**PA14_41150 – Putative permease of ABC transporter, Pseudomonas aeruginosa**

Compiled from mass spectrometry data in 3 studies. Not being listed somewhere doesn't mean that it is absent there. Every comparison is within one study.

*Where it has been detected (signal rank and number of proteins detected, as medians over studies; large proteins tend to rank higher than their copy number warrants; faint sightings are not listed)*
• cultured cells; #1400 of 3500 (2 studies)

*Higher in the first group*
• Pseudomonas aeruginosa PA14 liquid cultures | 6 h vs 1 h of growth | 2.5-fold (n=4)
• Pseudomonas aeruginosa PA14 liquid cultures | 10 h vs 1 h of growth | 2.6-fold (n=4)